**cype (Cyclope, isoform A) in Drosophila melanogaster**

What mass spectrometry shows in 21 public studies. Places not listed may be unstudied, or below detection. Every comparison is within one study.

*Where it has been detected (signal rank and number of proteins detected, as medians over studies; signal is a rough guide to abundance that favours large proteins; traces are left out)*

* flight muscle | rank 87 of 2200 (1 study)
* whole body | rank 120 of 3100 (3 studies, 100 to 440)
* prepupa | rank 170 of 6900 (1 study)
* larva | rank 220 of 5100 (2 studies, 190 to 260)
* head | rank 280 of 5300 (3 studies, 110 to 340)
* male accessory gland | rank 250 of 1500 (1 study)
* female reproductive tract | rank 520 of 1700 (1 study)
* testis | rank 970 of 5700 (1 study)
* midgut | rank 600 of 1400 (3 studies, 470 to 690)
* embryo | rank 970 of 1600 (1 study)

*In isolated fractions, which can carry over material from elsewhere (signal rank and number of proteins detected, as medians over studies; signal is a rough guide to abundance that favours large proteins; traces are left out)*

* embryo, nucleus | rank 170 of 3600 (1 study)
* Kc167 cells, nucleus | rank 240 of 3600 (1 study)
* brain, mitochondria | rank 420 of 2000 (1 study)
* L2-4 cells, final pellet | rank 590 of 3300 (1 study)
* L2-4 cells, membranes | rank 870 of 3900 (1 study)
* S2 cells, lipid droplets | rank 910 of 4100 (1 study)

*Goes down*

* fat body of third instar Drosophila melanogaster larvae | POLγ exonuclease-deficient mtDNA mutator vs tamas wild-type control | 2.4x (n=4)
* dissected guts of adult female Drosophila melanogaster | P. entomophila infection (16 h) vs uninfected | 1.7x (n=5)
* indirect flight muscles of adult Drosophila melanogaster | salm knockdown vs wild type | 3.5x (n=2)
* whole third instar Drosophila melanogaster larvae | POLγ exonuclease-deficient mtDNA mutator vs tamas wild-type control | 2.2x (n=4)

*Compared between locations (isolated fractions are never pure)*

* Drosophila melanogaster | jump muscle vs flight muscle | 14x lower (n=2)